## Sus scrofa RAB23, RAB23, member RAS oncogene family

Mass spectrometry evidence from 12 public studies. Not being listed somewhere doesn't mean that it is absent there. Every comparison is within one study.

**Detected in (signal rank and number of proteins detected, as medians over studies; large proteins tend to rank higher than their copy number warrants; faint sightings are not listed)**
artery; no. 890 of 2100 (1 study)
lung; no. 1700 of 6100 (1 study)
lung; no. 1300 of 2800 (2 studies, 420 to 2200)
granulosa cells; no. 1700 of 3700 (2 studies, 1200 to 2100)
cerebral cortex; no. 2900 of 4600 (1 study)
right ventricle; no. 3300 of 5000 (1 study)
left atrium; no. 3400 of 5200 (1 study)
endometrium; no. 3400 of 5100 (1 study)
caudate nucleus; no. 3400 of 5100 (1 study)
left ventricle; no. 3400 of 5000 (1 study)
anterior pituitary cells; no. 3900 of 6400 (1 study)
pancreatic ductal organoids; no. 4800 of 8300 (1 study)
pancreas; no. 4500 of 6900 (1 study)